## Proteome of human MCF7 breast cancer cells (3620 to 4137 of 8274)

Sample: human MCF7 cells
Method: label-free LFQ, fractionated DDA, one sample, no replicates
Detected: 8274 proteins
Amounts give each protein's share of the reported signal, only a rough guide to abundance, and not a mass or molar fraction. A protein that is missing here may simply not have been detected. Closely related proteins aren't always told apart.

rank	gene_name	name	amount (ppm)
3620	SLC35A4	SLC35A4 upstream open reading frame protein	24
3621	NDE1	Nuclear distribution protein nudE homolog 1	24
3622	NIT1	Deaminated glutathione amidase	24
3623	RSL24D1	Probable ribosome biogenesis protein RLP24	23
3624	YIPF5	Protein YIPF5	23
3625	POTEE	POTE ankyrin domain family member E	23
3626	PPP2R5C	Serine/threonine-protein phosphatase 2A 56 kDa regulatory subunit gamma isoform	23
3627	DDR1	Epithelial discoidin domain-containing receptor 1	23
3628	ARID1B	AT-rich interactive domain-containing protein 1B	23
3629	RPS6KB2	Ribosomal protein S6 kinase beta-2	23
3630	TRIM26	Tripartite motif-containing protein 26	23
3631	ZHX1	Zinc fingers and homeoboxes protein 1	23
3632	CNOT9	CCR4-NOT transcription complex subunit 9	23
3633	HINT3	Adenosine 5'-monophosphoramidase HINT3	23
3634	RB1	Retinoblastoma-associated protein	23
3635	TMEM87A	Transmembrane protein 87A	23
3636	VAMP5	Vesicle-associated membrane protein 5	23
3637	CCNB1	G2/mitotic-specific cyclin-B1	23
3638	CHMP5	Charged multivesicular body protein 5	23
3639	NOTCH2	Neurogenic locus notch homolog protein 2	23
3640	DCAF11	DDB1- and CUL4-associated factor 11	23
3641	PAK1IP1	p21-activated protein kinase-interacting protein 1	23
3642	PLBD1	Phospholipase B-like 1	23
3643	OTUD4	OTU domain-containing protein 4	23
3644	RAI14	Ankycorbin	23
3645	TIMM29	Mitochondrial import inner membrane translocase subunit Tim29	23
3646	DTX3L	E3 ubiquitin-protein ligase DTX3L	23
3647	PTPN2	Tyrosine-protein phosphatase non-receptor type 2	23
3648	DMAP1	DNA methyltransferase 1-associated protein 1	23
3649	STAG1	Cohesin subunit SA-1	23
3650	MED27	Mediator of RNA polymerase II transcription subunit 27	23
3651	REEP4	Receptor expression-enhancing protein 4	23
3652	GINS3	DNA replication complex GINS protein PSF3	23
3653	ZFP91	E3 ubiquitin-protein ligase ZFP91	23
3654	NRCAM	Neuronal cell adhesion molecule	23
3655	MAP9	Microtubule-associated protein 9	23
3656	KIF20A	Kinesin-like protein KIF20A	23
3657	DDX49	Probable ATP-dependent RNA helicase DDX49	23
3658	NOA1	Nitric oxide-associated protein 1	23
3659	JAGN1	Protein jagunal homolog 1	23
3660	PKM2	Pyruvate kinase	23
3661	PNO1	RNA-binding protein PNO1	23
3662	SCPEP1	Retinoid-inducible serine carboxypeptidase	23
3663	PIGK	GPI-anchor transamidase	23
3664	SMAD3	Mothers against decapentaplegic homolog 3	23
3665	MED15	Mediator of RNA polymerase II transcription subunit 15	23
3666	TAP1	Antigen peptide transporter 1	23
3667	CASP2	Caspase-2	23
3668	MSH3	DNA mismatch repair protein Msh3	23
3669	MYO18B	Unconventional myosin-XVIIIb	23
3670	USP11	Ubiquitin carboxyl-terminal hydrolase 11	23
3671	DNAJC17	DnaJ homolog subfamily C member 17	23
3672	MAP4K4	non-specific serine/threonine protein kinase	23
3673	KIAA1210	Acrosomal protein KIAA1210	23
3674	SP1	Transcription factor Sp1	23
3675	NUDT2	Bis(5'-nucleosyl)-tetraphosphatase [asymmetrical]	23
3676	PLK1	Serine/threonine-protein kinase PLK1	23
3677	RIOK1	Serine/threonine-protein kinase RIO1	23
3678	SLAIN2	SLAIN motif-containing protein 2	23
3679	SENP3	Sentrin-specific protease 3	23
3680	RABEPK	Rab9 effector protein with kelch motifs	23
3681	N4BP3	NEDD4-binding protein 3	23
3682	AGPAT5	1-acyl-sn-glycerol-3-phosphate acyltransferase epsilon	23
3683	CEPT1	Choline/ethanolaminephosphotransferase 1	23
3684	SHCBP1	SHC SH2 domain-binding protein 1	23
3685	DUS1L	tRNA-dihydrouridine(16/17) synthase [NAD(P)(+)]-like	23
3686	CRTAP	Cartilage-associated protein	23
3687	DSC2	Desmocollin-2	23
3688	MCM3AP	Germinal-center associated nuclear protein	23
3689	NSUN4	5-cytosine rRNA methyltransferase NSUN4	23
3690	R3HDM1	R3H domain-containing protein 1	23
3691	TOR1B	Torsin-1B	23
3692	TRABD	TraB domain-containing protein	23
3693	CAPN7	Calpain-7	23
3694	TTC27	Tetratricopeptide repeat protein 27	23
3695	PRKACA	cAMP-dependent protein kinase catalytic subunit alpha	23
3696	UBE2R2	Ubiquitin-conjugating enzyme E2 R2	22
3697	TUT7	Terminal uridylyltransferase 7	22
3698	SMAD1	Mothers against decapentaplegic homolog 1	22
3699	HDAC7	Histone deacetylase 7	22
3700	CHMP7	Charged multivesicular body protein 7	22
3701	BSPRY	B box and SPRY domain-containing protein	22
3702	PTPRJ	Receptor-type tyrosine-protein phosphatase eta	22
3703	ZFYVE16	Zinc finger FYVE domain-containing protein 16	22
3704	RIMOC1	RAB7A-interacting MON1-CCZ1 complex subunit 1	22
3705	FYTTD1	UAP56-interacting factor	22
3706	LIMD1	LIM domain-containing protein 1	22
3707	QDPR	Dihydropteridine reductase	22
3708	PRKD2	Serine/threonine-protein kinase D2	22
3709	ISY1	Pre-mRNA-splicing factor ISY1 homolog	22
3710	LSM1	U6 snRNA-associated Sm-like protein LSm1	22
3711	C3UMV2	EWSR1/NFATC2 fusion protein	22
3712	PCBD2	Pterin-4-alpha-carbinolamine dehydratase 2	22
3713	KIF1C	Kinesin-like protein KIF1C	22
3714	ATG9A	Autophagy-related protein 9A	22
3715	EPM2AIP1	EPM2A-interacting protein 1	22
3716	PNKP	Bifunctional polynucleotide phosphatase/kinase	22
3717	MBD2	Methyl-CpG-binding domain protein 2	22
3718	YIPF3	Protein YIPF3	22
3719	TRAPPC8	Trafficking protein particle complex subunit 8	22
3720	PHKA2	Phosphorylase b kinase regulatory subunit alpha, liver isoform	22
3721	INTS14	Integrator complex subunit 14	22
3722	PI4K2A	Phosphatidylinositol 4-kinase type 2-alpha	22
3723	TBC1D4	TBC1 domain family member 4	22
3724	EML1	Echinoderm microtubule-associated protein-like 1	22
3725	DGKZ	Diacylglycerol kinase zeta	22
3726	PPHLN1	Periphilin 1	22
3727	ARAF	Serine/threonine-protein kinase A-Raf	22
3728	CDYL	Chromodomain Y-like protein	22
3729	TMEM126A	Transmembrane protein 126A	22
3730	MRPS15	Small ribosomal subunit protein uS15m	22
3731	MRPL20	Large ribosomal subunit protein bL20m	22
3732	TEX264	Testis-expressed protein 264	22
3733	MTCH1	Mitochondrial carrier homolog 1	22
3734	FAM120B	Constitutive coactivator of peroxisome proliferator-activated receptor gamma	22
3735	RAP1A	Ras-related protein Rap-1A	22
3736	SPATA20	Spermatogenesis-associated protein 20	22
3737	KIF1B	Kinesin-like protein KIF1B	22
3738	BRD1	BRD1 protein	22
3739	CMC2	COX assembly mitochondrial protein 2 homolog	22
3740	IMPACT		22
3741	SPC25	Kinetochore protein Spc25	22
3742	TAOK1	Serine/threonine-protein kinase TAO1	22
3743	PKN1	Serine/threonine-protein kinase N1	22
3744	TAPBP	Tapasin	22
3745	RPL22L1	Ribosomal protein eL22-like	22
3746	K7EQZ3	Kunitz-type protease inhibitor 2	22
3747	RHBDD2	Rhomboid domain-containing protein 2	22
3748	MT-ND5	NADH-ubiquinone oxidoreductase chain 5	22
3749	TIMM23/TIMM23B	Mitochondrial import inner membrane translocase subunit Tim23	22
3750	ACP2	Lysosomal acid phosphatase	22
3751	CHD3	Chromodomain-helicase-DNA-binding protein 3	22
3752	DEF6	Differentially expressed in FDCP 6 homolog	22
3753	MAGED1	Melanoma-associated antigen D1	22
3754	COMMD9	COMM domain-containing protein 9	22
3755	DNAJC5	DnaJ homolog subfamily C member 5	22
3756	WARS2	Tryptophan--tRNA ligase, mitochondrial	22
3757	NUDT19	Acyl-coenzyme A diphosphatase NUDT19	22
3758	TNS1	Tensin-1	22
3759	PEX5	Peroxisomal targeting signal 1 receptor	22
3760	GGA3	ADP-ribosylation factor-binding protein GGA3	22
3761	ANKRD52	Serine/threonine-protein phosphatase 6 regulatory ankyrin repeat subunit C	22
3762	INTS5	Integrator complex subunit 5	22
3763	SLC39A7	Zinc transporter SLC39A7	22
3764	CWC15	Spliceosome-associated protein CWC15 homolog	22
3765	SLC38A1	Sodium-coupled neutral amino acid symporter 1	22
3766	LUZP1	Leucine zipper protein 1	22
3767	VPS26B	Vacuolar protein sorting-associated protein 26B	22
3768	COBLL1	Cordon-bleu WH2 repeat protein like 1	22
3769	GTPBP6	Putative GTP-binding protein 6	22
3770	PHF14	PHD finger protein 14	21
3771	SIN3B	Paired amphipathic helix protein Sin3b	21
3772	SPRYD4	SPRY domain-containing protein 4	21
3773	SCRN2	Secernin-2	21
3774	TSEN34	tRNA-splicing endonuclease subunit Sen34	21
3775	TSC2	Tuberin	21
3776	WDR4	tRNA (guanine-N(7)-)-methyltransferase non-catalytic subunit WDR4	21
3777	KEAP1	Kelch-like ECH-associated protein 1	21
3778	REXO2	Oligoribonuclease, mitochondrial	21
3779	MTIF2	Translation initiation factor IF-2, mitochondrial	21
3780	KIF15	Kinesin-like protein KIF15	21
3781	ACT	Actin-like protein	21
3782	SYNRG	Synergin gamma	21
3783	STX12	Syntaxin-12	21
3784	ACBD5	Acyl-CoA-binding domain-containing protein 5	21
3785	CCDC9	Coiled-coil domain-containing protein 9	21
3786	ABHD16A	Phosphatidylserine lipase ABHD16A	21
3787	MYD88	Myeloid differentiation primary response protein MyD88	21
3788	CTTNBP2NL	CTTNBP2 N-terminal-like protein	21
3789	FAM20B	Glycosaminoglycan xylosylkinase	21
3790	HELZ	Probable helicase with zinc finger domain	21
3791	TMEM11	Transmembrane protein 11, mitochondrial	21
3792	LGALS8	Galectin-8	21
3793	FYCO1	FYVE and coiled-coil domain-containing protein 1	21
3794	TACC2	Transforming acidic coiled-coil containing protein 2	21
3795	METTL2B	tRNA N(3)-cytidine methyltransferase METTL2B	21
3796	DHRS7B	Dehydrogenase/reductase SDR family member 7B	21
3797	DR1	Protein Dr1	21
3798	SLC25A12	Electrogenic aspartate/glutamate antiporter SLC25A12, mitochondrial	21
3799	GCDH	Glutaryl-CoA dehydrogenase, mitochondrial	21
3800	NAA30	N-alpha-acetyltransferase 30	21
3801	ZKSCAN1	Zinc finger protein with KRAB and SCAN domains 1	21
3802	NDUFB6	NADH dehydrogenase [ubiquinone] 1 beta subcomplex subunit 6	21
3803	RIDA	2-iminobutanoate/2-iminopropanoate deaminase	21
3804	PITHD1	PITH domain-containing protein 1	21
3805	WIPI2	WD repeat domain phosphoinositide-interacting protein 2	21
3806	CUSTOS	Protein CUSTOS	21
3807	WTAP	Pre-mRNA-splicing regulator WTAP	21
3808	FAF1	FAS-associated factor 1	21
3809	CDH3	Cadherin-3	21
3810	DNAJC11	DnaJ homolog subfamily C member 11	21
3811	AMDHD2	N-acetylglucosamine-6-phosphate deacetylase	21
3812	ARNT	Aryl hydrocarbon receptor nuclear translocator	21
3813	RABGEF1	Rab5 GDP/GTP exchange factor	21
3814	ORC5	Origin recognition complex subunit 5	21
3815	SMARCB1	SWI/SNF-related matrix-associated actin-dependent regulator of chromatin subfamily B member 1	21
3816	PALM	Paralemmin-1	21
3817	GMIP	GEM-interacting protein	21
3818	Q5U0L9	Homer protein homolog 3	21
3819	EIF1AD	Probable RNA-binding protein EIF1AD	21
3820	NDUFAF3	NADH dehydrogenase [ubiquinone] 1 alpha subcomplex assembly factor 3	21
3821	RABEP1	Rab GTPase-binding effector protein 1	21
3822	RPS19BP1	Active regulator of SIRT1	21
3823	NDC80	Kinetochore protein NDC80 homolog	21
3824	NCS1	Neuronal calcium sensor 1	21
3825	NECAP2	Adaptin ear-binding coat-associated protein 2	21
3826	PTRH1	Peptidyl-tRNA hydrolase	21
3827	TACC3	Transforming acidic coiled-coil-containing protein 3	21
3828	RWDD1	RWD domain-containing protein 1	21
3829	NDUFA3	NADH dehydrogenase [ubiquinone] 1 alpha subcomplex subunit 3	21
3830	XPO6	Exportin-6	21
3831	PLCD3	1-phosphatidylinositol 4,5-bisphosphate phosphodiesterase delta-3	21
3832	RNASEH2B	Ribonuclease H2 subunit B	21
3833	ARHGAP8	Rho GTPase-activating protein 8	21
3834	DRAP1	Dr1-associated corepressor	21
3835	GPX4	Phospholipid hydroperoxide glutathione peroxidase GPX4	21
3836	ZNF579	Zinc finger protein 579	21
3837	TTC5	Tetratricopeptide repeat protein 5	21
3838	PHACTR4	Phosphatase and actin regulator 4	21
3839	GPR89B/GPR89A	Golgi pH regulator B	21
3840	FN3KRP	Ketosamine-3-kinase	21
3841	RHOT1	Mitochondrial Rho GTPase	21
3842	CA12	Carbonic anhydrase 12	21
3843	MSI1	RNA-binding protein Musashi homolog 1	21
3844	TOM1L1	TOM1-like protein 1	21
3845	VPS35L	VPS35 endosomal protein-sorting factor-like	20
3846	TMEM65	Transmembrane protein 65	20
3847	ARL2	ADP-ribosylation factor-like protein 2	20
3848	MAIP1	m-AAA protease-interacting protein 1, mitochondrial	20
3849	MARS2	Methionine--tRNA ligase, mitochondrial	20
3850	CDC34	Ubiquitin-conjugating enzyme E2 R1	20
3851	TRAPPC4	Trafficking protein particle complex subunit 4	20
3852	RBM33	RNA-binding protein 33	20
3853	SNX4	Sorting nexin-4	20
3854	ISG20L2	Interferon-stimulated 20 kDa exonuclease-like 2	20
3855	CHD2	Chromodomain-helicase-DNA-binding protein 2	20
3856	SUGP1	SURP and G-patch domain-containing protein 1	20
3857	TSSC4	U5 small nuclear ribonucleoprotein TSSC4	20
3858	MICAL3	[F-actin]-monooxygenase MICAL3	20
3859	YBX2	Y-box-binding protein 2	20
3860	MRM3	rRNA methyltransferase 3, mitochondrial	20
3861	B3GAT3	Galactosylgalactosylxylosylprotein 3-beta-glucuronosyltransferase 3	20
3862	METTL13	eEF1A lysine and N-terminal methyltransferase	20
3863	VPS16	Vacuolar protein sorting-associated protein 16 homolog	20
3864	RNF31	E3 ubiquitin-protein ligase RNF31	20
3865	STX10	Syntaxin-10	20
3866	POLR2L	DNA-directed RNA polymerases I, II, and III subunit RPABC5	20
3867	SSR3	Translocon-associated protein subunit gamma	20
3868	CEP43	Centrosomal protein 43	20
3869	ATXN7L3B	Ataxin-7-like protein 3B	20
3870	CKS2	Cyclin-dependent kinases regulatory subunit 2	20
3871	DCTN6	Dynactin subunit 6	20
3872	CSNK1D	Casein kinase I isoform delta	20
3873	ATP6V0A2	V-type proton ATPase 116 kDa subunit a 2	20
3874	USP36	Ubiquitin carboxyl-terminal hydrolase 36	20
3875	TMBIM6	Bax inhibitor 1	20
3876	RNF2	E3 ubiquitin-protein ligase RING2	20
3877	PAXBP1	PAX3- and PAX7-binding protein 1	20
3878	NHSL3	NHS-like protein 3	20
3879	UNK	RING finger protein unkempt homolog	20
3880	RANBP9	Ran-binding protein 9	20
3881	SPIN1	Spindlin-1	20
3882	WAC	WW domain-containing adapter protein with coiled-coil	20
3883	PRCP	Lysosomal Pro-X carboxypeptidase	20
3884	TOPBP1	DNA topoisomerase 2-binding protein 1	20
3885	FAM8A1	Protein FAM8A1	20
3886	RGS10	Regulator of G-protein signaling 10	20
3887	IKBKG	NF-kappa-B essential modulator	20
3888	DDA1	DET1- and DDB1-associated protein 1	20
3889	ROMO1	Reactive oxygen species modulator 1	20
3890	REPIN1	DNA-binding protein REPIN1	20
3891	TAF5	Transcription initiation factor TFIID subunit 5	20
3892	DUS3L	tRNA-dihydrouridine(47) synthase [NAD(P)(+)]-like	20
3893	COA7	Cytochrome c oxidase assembly factor 7	20
3894	AIFM2	Ferroptosis suppressor protein 1	20
3895	DPP9	Dipeptidyl peptidase 9	20
3896	EXOC6B	Exocyst complex component 6B	20
3897	ATG2A	Autophagy-related protein 2 homolog A	20
3898	CMC1	COX assembly mitochondrial protein homolog	20
3899	CHCHD5	Coiled-coil-helix-coiled-coil-helix domain-containing protein 5	20
3900	ZNF518A	Zinc finger protein 518A	20
3901	CDC123	Translation initiation factor eIF2 assembly protein	20
3902	NFKBIB	NF-kappa-B inhibitor beta	20
3903	RPAP1	RNA polymerase II-associated protein 1	20
3904	THG1L	Probable tRNA(His) guanylyltransferase	20
3905	ARHGEF18	Rho/Rac guanine nucleotide exchange factor 18	20
3906	ZNF574	Zinc finger protein 574	20
3907	CIAO3	Cytosolic iron-sulfur assembly component 3	20
3908	HS2ST1	Heparan sulfate 2-O-sulfotransferase 1	20
3909	ATG4B	Cysteine protease ATG4B	20
3910	STK4	Serine/threonine-protein kinase 4	20
3911	SZRD1	SUZ RNA-binding domain-containing	20
3912	DCP1A	mRNA-decapping enzyme 1A	20
3913	RIPOR1	Rho family-interacting cell polarization regulator 1	20
3914	POLQ	DNA polymerase theta	20
3915	BCKDK	Branched-chain alpha-ketoacid dehydrogenase kinase	20
3916	TRMT12	tRNA wybutosine-synthesizing protein 2 homolog	20
3917	HPS3	BLOC-2 complex member HPS3	20
3918	C17orf75	Protein Njmu-R1	20
3919	TARBP2	RISC-loading complex subunit TARBP2	20
3920	WWP2	NEDD4-like E3 ubiquitin-protein ligase WWP2	20
3921	LRRC8A	Volume-regulated anion channel subunit LRRC8A	20
3922	RAB12	Ras-related protein Rab-12	20
3923	ACOX3	Peroxisomal acyl-coenzyme A oxidase 3	20
3924	NR3C1	Glucocorticoid receptor	20
3925	AAMDC	Mth938 domain-containing protein	20
3926	CDC42BPA	Serine/threonine-protein kinase MRCK alpha	20
3927	SURF2	Surfeit locus protein 2	20
3928	RAB23	Ras-related protein Rab-23	20
3929	CNNM4	Metal transporter CNNM4	20
3930	POLR2I	DNA-directed RNA polymerase II subunit RPB9	20
3931	DENND4C	DENN domain-containing protein 4C	20
3932	KDELR1	ER lumen protein-retaining receptor 1	19
3933	ECSIT	Evolutionarily conserved signaling intermediate in Toll pathway, mitochondrial	19
3934	HDDC3	Guanosine-3',5'-bis(diphosphate) 3'-pyrophosphohydrolase MESH1	19
3935	STX8	Syntaxin-8	19
3936	EXOC3L2	Exocyst complex component 3-like protein 2	19
3937	COX15	Heme A synthase COX15	19
3938	GOSR1	Golgi SNAP receptor complex member 1	19
3939	FAM32A	Protein FAM32A	19
3940	CXXC1	CXXC-type zinc finger protein 1	19
3941	AP4B1	AP-4 complex subunit beta-1	19
3942	TBC1D2B	TBC1 domain family member 2B	19
3943	FNBP4	Formin-binding protein 4	19
3944	CANT1	Soluble calcium-activated nucleotidase 1	19
3945	TAF6L	TAF6-like RNA polymerase II p300/CBP-associated factor-associated factor 65 kDa subunit 6L	19
3946	EDEM3	ER degradation-enhancing alpha-mannosidase-like protein 3	19
3947	EEF1AKMT4/EEF1AKMT4-ECE2	EEF1A lysine methyltransferase 4	19
3948	CIAO2A	Cytosolic iron-sulfur assembly component 2A	19
3949	LMAN2L	VIP36-like protein	19
3950	TONSL	Tonsoku-like protein	19
3951	NEK7	Serine/threonine-protein kinase Nek7	19
3952	BCAS3	BCAS3 microtubule associated cell migration factor	19
3953	AVL9	Late secretory pathway protein AVL9 homolog	19
3954	HEATR5B	HEAT repeat-containing protein 5B	19
3955	LANCL2	LanC-like protein 2	19
3956	ZNF318	Zinc finger protein 318	19
3957	PCIF1	mRNA (2'-O-methyladenosine-N(6)-)-methyltransferase	19
3958	PDLIM2	PDZ and LIM domain protein 2	19
3959	STK38	Serine/threonine-protein kinase 38	19
3960	MARCKS	Myristoylated alanine-rich C-kinase substrate	19
3961	XXYLT1	Xyloside xylosyltransferase 1	19
3962	TOLLIP	Toll-interacting protein	19
3963	AP2S1	AP-2 complex subunit sigma	19
3964	ARFGEF1	Brefeldin A-inhibited guanine nucleotide-exchange protein 1	19
3965	RRM2B	Ribonucleoside-diphosphate reductase subunit M2 B	19
3966	PCF11	Pre-mRNA cleavage complex 2 protein Pcf11	19
3967	FADD	FAS-associated death domain protein	19
3968	CDK5RAP2	CDK5 regulatory subunit-associated protein 2	19
3969	STX18	Syntaxin-18	19
3970	E2k	Dihydrolipoyllysine-residue succinyltransferase component of 2-oxoglutarate dehydrogenase complex, mitochondrial	19
3971	WFS1	Wolframin	19
3972	PLPP2	Phospholipid phosphatase 2	19
3973	SETD1A	Histone-lysine N-methyltransferase SETD1A	19
3974	DLG3	Disks large homolog 3	19
3975	NAA20	N-alpha-acetyltransferase 20	19
3976	PRKAR2B	cAMP-dependent protein kinase type II-beta regulatory subunit	19
3977	POLR3E	DNA-directed RNA polymerase III subunit RPC5	19
3978	VKORC1	Vitamin K epoxide reductase complex subunit 1	19
3979	OXSM	3-oxoacyl-[acyl-carrier-protein] synthase, mitochondrial	19
3980	TRAM1	Translocating chain-associated membrane protein 1	19
3981	PSMG4	Proteasome assembly chaperone 4	19
3982	CFAP20	Cilia- and flagella-associated protein 20	19
3983	MRPL18	Large ribosomal subunit protein uL18m	19
3984	GGA2	ADP-ribosylation factor-binding protein GGA2	19
3985	ADD1	Alpha-adducin	19
3986	DDX55	ATP-dependent RNA helicase DDX55	19
3987	WASH3P/WASH2P/WASHC1	Putative WAS protein family homolog 3	19
3988	EPHA2	Ephrin type-A receptor 2	19
3989	PUDP	Pseudouridine-5'-phosphatase	19
3990	MYADM	Myeloid-associated differentiation marker	19
3991	ATF7IP	Activating transcription factor 7-interacting protein 1	19
3992	KIF3B	Kinesin-like protein KIF3B	19
3993	CUTA	Protein CutA	19
3994	PKMYT1	Membrane-associated tyrosine- and threonine-specific cdc2-inhibitory kinase	19
3995	NFXL1	NF-X1-type zinc finger protein NFXL1	19
3996	IMPA1	Inositol monophosphatase 1	19
3997	MICALL1	MICAL-like protein 1	19
3998	FNBP1L	Formin-binding protein 1-like	19
3999	PDCL	Phosducin-like protein	19
4000	CYP20A1	Cytochrome P450 20A1	19
4001	TEX2	Testis-expressed protein 2	19
4002	WDR59	GATOR2 complex protein WDR59	19
4003	APLP2	Amyloid beta precursor like protein 2	19
4004	PPIP5K2	Inositol hexakisphosphate and diphosphoinositol-pentakisphosphate kinase 2	19
4005	RXRA	Retinoic acid receptor RXR-alpha	19
4006	PLEKHG3	Pleckstrin homology domain-containing family G member 3	19
4007	CRELD2	Protein disulfide isomerase CRELD2	19
4008	FIBP	Acidic fibroblast growth factor intracellular-binding protein	19
4009	TRIOBP	TRIO and F-actin-binding protein	19
4010	PADI3	Protein-arginine deiminase type-3	19
4011	SLC44A1	Choline transporter-like protein 1	19
4012	EXOC6	Exocyst complex component 6	19
4013	TRPM4	Transient receptor potential cation channel subfamily M member 4	19
4014	LDAF1	Lipid droplet assembly factor 1	19
4015	TRIM27	Zinc finger protein RFP	19
4016	UBE2S	Ubiquitin-conjugating enzyme E2 S	19
4017	PIK3R2	Phosphatidylinositol 3-kinase regulatory subunit beta	18
4018	SLC12A9	Solute carrier family 12 member 9	18
4019	BABAM2	BRISC and BRCA1-A complex member 2	18
4020	GGCX	Vitamin K-dependent gamma-carboxylase	18
4021	LAGE3	EKC/KEOPS complex subunit LAGE3	18
4022	BAK1	Bcl-2 homologous antagonist/killer	18
4023	CDC42EP4	Cdc42 effector protein 4	18
4024	TTI1	TELO2-interacting protein 1 homolog	18
4025	CLU	Clusterin	18
4026	CPPED1	Serine/threonine-protein phosphatase CPPED1	18
4027	ACYP1	Acylphosphatase-1	18
4028	TOMM6	Mitochondrial import receptor subunit TOM6 homolog	18
4029	ATR	Serine/threonine-protein kinase ATR	18
4030	CHCHD6	MICOS complex subunit MIC25	18
4031	MRPS11	Small ribosomal subunit protein uS11m	18
4032	LAMTOR4	Ragulator complex protein LAMTOR4	18
4033	GSTT1	Glutathione S-transferase theta-1	18
4034	TIMM21	Mitochondrial import inner membrane translocase subunit Tim21	18
4035	PRR14L	Protein PRR14L	18
4036	ZNF768	Zinc finger protein 768	18
4037	TSPYL1	Testis-specific Y-encoded-like protein 1	18
4038	COQ3	Ubiquinone biosynthesis O-methyltransferase, mitochondrial	18
4039	LMF2	Lipase maturation factor 2	18
4040	CASP7	Caspase-7	18
4041	PEF1	Peflin	18
4042	MTMR14	Phosphatidylinositol-3,5-bisphosphate 3-phosphatase MTMR14	18
4043	Q6ZNF7	cDNA FLJ16146 fis, clone BRAMY2040159, highly similar to Homo sapiens MRIP-1 mRNA	18
4044	PKP1	Plakophilin-1	18
4045	TRIM29	Tripartite motif-containing protein 29	18
4046	MKRN2	E3 ubiquitin-protein ligase makorin-2	18
4047	RPF1	Ribosome production factor 1	18
4048	MT-ATP8	ATP synthase F(0) complex subunit 8	18
4049	COMMD8	COMM domain-containing protein 8	18
4050	ASF1A	Histone chaperone ASF1A	18
4051	MRPL57	Large ribosomal subunit protein mL63	18
4052	URM1	Ubiquitin-related modifier 1	18
4053	USP4	Ubiquitin carboxyl-terminal hydrolase 4	18
4054	CENPB	Major centromere autoantigen B	18
4055	PHACTR2	Phosphatase and actin regulator 2	18
4056	PLEKHA5	Pleckstrin homology domain-containing family A member 5	18
4057	DNAJB2	DnaJ homolog subfamily B member 2	18
4058	CFAP298	Cilia- and flagella-associated protein 298	18
4059	PARG	Poly(ADP-ribose) glycohydrolase	18
4060	INCENP	Inner centromere protein	18
4061	SMAP2	Stromal membrane-associated protein 2	18
4062	SARS2	Serine--tRNA ligase, mitochondrial	18
4063	MAX	Protein max	18
4064	TGM2	Protein-glutamine gamma-glutamyltransferase 2	18
4065	RBM5	RNA-binding protein 5	18
4066	CCP110	Centriolar coiled-coil protein of 110 kDa	18
4067	NTAQ1	Protein N-terminal glutamine amidohydrolase	18
4068	MTR	Methionine synthase	18
4069	POMP	Proteasome maturation protein	18
4070	DCAF5	DDB1- and CUL4-associated factor 5	18
4071	TMEM184A	Transmembrane protein 184A	18
4072	HS1BP3	HCLS1-binding protein 3	18
4073	ABRACL	Costars family protein ABRACL	18
4074	TMEM41B	Transmembrane protein 41B	18
4075	TTK	Dual specificity protein kinase TTK	18
4076	ZNF593	Zinc finger protein 593	18
4077	LYSMD2	LysM and putative peptidoglycan-binding domain-containing protein 2	18
4078	INTS2	Integrator complex subunit 2	18
4079	HMG20B	SWI/SNF-related matrix-associated actin-dependent regulator of chromatin subfamily E member 1-related	18
4080	LRCH3	DISP complex protein LRCH3	18
4081	IFT27	Intraflagellar transport protein 27 homolog	18
4082	GPRIN1	G protein-regulated inducer of neurite outgrowth 1	18
4083	ALG5	Dolichyl-phosphate beta-glucosyltransferase	18
4084	CDK2AP1	Cyclin-dependent kinase 2-associated protein 1	18
4085	SIRT5	NAD-dependent protein deacylase sirtuin-5, mitochondrial	18
4086	CCDC50	Coiled-coil domain-containing protein 50	18
4087	ISCA2	Iron-sulfur cluster assembly 2 homolog, mitochondrial	18
4088	CDKAL1	Threonylcarbamoyladenosine tRNA methylthiotransferase	18
4089	INTS9	Integrator complex subunit 9	18
4090	BOD1	Biorientation of chromosomes in cell division protein 1	18
4091	NADSYN1	Glutamine-dependent NAD(+) synthetase	18
4092	CDKN2AIP	CDKN2A-interacting protein	18
4093	EPN1	Epsin-1	18
4094	SORBS3	Vinexin	18
4095	CAMSAP2	Calmodulin-regulated spectrin-associated protein 2	18
4096	ABR	Active breakpoint cluster region-related protein	18
4097	P4HTM	Transmembrane prolyl 4-hydroxylase	18
4098	GABPB1	GA-binding protein subunit beta-1	18
4099	ISOC2	Isochorismatase domain-containing protein 2	18
4100	ABCB7	Iron-sulfur clusters transporter ABCB7, mitochondrial	18
4101	NOTCH3	Neurogenic locus notch homolog protein 3	18
4102	ORMDL2	ORM1-like protein 2	18
4103	RNF181	E3 ubiquitin-protein ligase RNF181	18
4104	GSE1	Genetic suppressor element 1	18
4105	GOLT1B	Vesicle transport protein GOT1B	18
4106	CBLL1	E3 ubiquitin-protein ligase Hakai	18
4107	NSD1	Histone-lysine N-methyltransferase, H3 lysine-36 specific	18
4108	RNF126	E3 ubiquitin-protein ligase RNF126	18
4109	TRMT61A	tRNA (adenine(58)-N(1))-methyltransferase catalytic subunit TRMT61A	17
4110	ABCC5	ATP-binding cassette sub-family C member 5	17
4111	SNX15	Sorting nexin-15	17
4112	APOL2	Apolipoprotein L2	17
4113	MMTAG2	Multiple myeloma tumor-associated protein 2	17
4114	NF1	Neurofibromin	17
4115	GLTP	Glycolipid transfer protein	17
4116	SMG9	Nonsense-mediated mRNA decay factor SMG9	17
4117	HOMER2	Homer protein homolog 2	17
4118	KAT8	Histone acetyltransferase KAT8	17
4119	ELF1	ETS-related transcription factor Elf-1	17
4120	XRCC4	DNA repair protein XRCC4	17
4121	AKT1S1	Proline-rich AKT1 substrate 1	17
4122	DCTD	Deoxycytidylate deaminase	17
4123	POGLUT1	Protein O-glucosyltransferase 1	17
4124	ADAM17	Disintegrin and metalloproteinase domain-containing protein 17	17
4125	USP13	Ubiquitin carboxyl-terminal hydrolase 13	17
4126	GALNS	N-acetylgalactosamine-6-sulfatase	17
4127	GNAQ	Guanine nucleotide-binding protein G(q) subunit alpha	17
4128	GTPBP1	GTP-binding protein 1	17
4129	ISCU	Iron-sulfur cluster assembly enzyme ISCU	17
4130	MTCL2	Microtubule cross-linking factor 2	17
4131	RTCA	RNA 3'-terminal phosphate cyclase	17
4132	SEPTIN10	Septin-10	17
4133	PEX16	Peroxisomal membrane protein PEX16	17
4134	C5orf22	UPF0489 protein C5orf22	17
4135	DDX28	Probable ATP-dependent RNA helicase DDX28	17
4136	AP4E1	AP-4 complex subunit epsilon-1	17
4137	ITSN2	Intersectin-2	17